PAG1 Uncharacterized protein, Gallus gallus

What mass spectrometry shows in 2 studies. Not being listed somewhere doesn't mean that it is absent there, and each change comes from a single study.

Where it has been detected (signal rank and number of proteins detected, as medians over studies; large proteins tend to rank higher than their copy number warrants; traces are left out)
brain [rank 3500 of 6300 (1 study)]

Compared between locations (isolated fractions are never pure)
migrasomes (collagen) vs cell body — Gallus gallus embryo cells — 3.9× higher (n=3)
migrasomes (trypsin) vs cell body — Gallus gallus embryo cells — 2.8× higher (n=2)